**BP1056 Membrane protein in Bordetella pertussis**

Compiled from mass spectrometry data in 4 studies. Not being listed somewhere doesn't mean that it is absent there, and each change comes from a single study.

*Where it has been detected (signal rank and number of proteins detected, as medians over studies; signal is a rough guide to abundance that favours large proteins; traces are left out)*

cultured cells — rank 710 of 1500 (3 studies, 470 to 1100)

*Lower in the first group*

Bordetella pertussis Tohama I cultured in Steiner-Scholte medium; hfq deletion vs wild type, both in iron-replete medium: quantified only in WT iron-replete (n=4)
Bordetella pertussis Tohama I cultured in Steiner-Scholte medium; hfq deletion vs wild type, both in iron-depleted medium: quantified only in WT iron-depleted (n=4)